# MAP kinase kinase kinase mkh1 (mkh1), Schizosaccharomyces pombe [Q10407]

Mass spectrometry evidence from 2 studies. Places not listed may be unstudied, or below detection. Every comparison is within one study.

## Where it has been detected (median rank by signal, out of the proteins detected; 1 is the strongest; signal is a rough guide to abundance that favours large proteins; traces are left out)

  cultured cells  no. 870 of 3600 (1 study)

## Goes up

  phosphate-free medium for 4 h vs before starvation, in Schizosaccharomyces pombe whole-cell lysates: 1.5x
  phosphate-free medium for 8 h vs before starvation, in Schizosaccharomyces pombe whole-cell lysates: 1.8x
  phosphate-free medium for 12 h vs before starvation, in Schizosaccharomyces pombe whole-cell lysates: 1.7x